# Caproic acid

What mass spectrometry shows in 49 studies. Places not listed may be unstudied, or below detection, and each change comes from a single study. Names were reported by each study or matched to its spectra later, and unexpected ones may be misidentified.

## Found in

blood serum (Homo sapiens) — 7 studies
blood plasma (Homo sapiens) — 4 studies
feces (Homo sapiens) — 4 studies
blood serum (Mus musculus) — 4 studies
liver (Mus musculus) — 4 studies
feces (Mus musculus) — 3 studies
A375 cells (Homo sapiens) — 2 studies
blood plasma (Mus musculus) — 2 studies
spleen (Mus musculus) — 2 studies
bone marrow-derived macrophages (Mus musculus) — 2 studies
skeletal muscle (Bos taurus) — 1 study
cultured cells (Eggerthella lenta) — 1 study
cultured cells (Escherichia coli) — 1 study
colonized wood (Exidia glandulosa with Fagus sylvatica) — 1 study
cultured cells (Fusobacterium nucleatum) — 1 study
platelets (Homo sapiens) — 1 study
MCF7 cells (Homo sapiens) — 1 study
amniotic fluid (Homo sapiens) — 1 study
A375-VR cells (Homo sapiens) — 1 study
red blood cells (Homo sapiens) — 1 study
colonized wood (Mucidula mucida with Fagus sylvatica) — 1 study
stool (Mus musculus) — 1 study
red blood cells (Mus musculus) — 1 study
brain (Mus musculus) — 1 study
colon (Mus musculus) — 1 study
hippocampus (Mus musculus) — 1 study
cecal contents (Mus musculus) — 1 study
kidney (Mus musculus) — 1 study
CAR-T cells (Mus musculus) — 1 study
CD8 CAR-T cells (Mus musculus) — 1 study
feces (Mus musculus with Limosilactobacillus reuteri) — 1 study
bone marrow-derived macrophages (Mus musculus with Escherichia coli) — 1 study
lung tumor-derived cell lines (Mus musculus) — 1 study
cultured cells (Porphyromonas gingivalis) — 1 study
liver (Rattus norvegicus) — 1 study
cerebral cortex (Rattus norvegicus) — 1 study
feces (microbial community with Homo sapiens) — 1 study
feces (microbial community with Mus musculus) — 1 study

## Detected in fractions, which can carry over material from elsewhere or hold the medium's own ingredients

leaf, apoplastic fluid (Arabidopsis thaliana) — 1 study

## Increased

iron dextran infusion vs saline infusion, without irradiation, in liver of adult mice: 1.9× (n=4)

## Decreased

epithelial ovarian cancer vs healthy, in blood serum of adult women: 1.9× (n=20)
48 h vs 6 h of growth in CHG-R medium, in anaerobic liquid cultures of Eggerthella lenta (cells and medium): 2.8× (n=3)
48 h vs 6 h of growth in Mega-R medium, in anaerobic liquid cultures of Eggerthella lenta (cells and medium): 1.8× (n=3)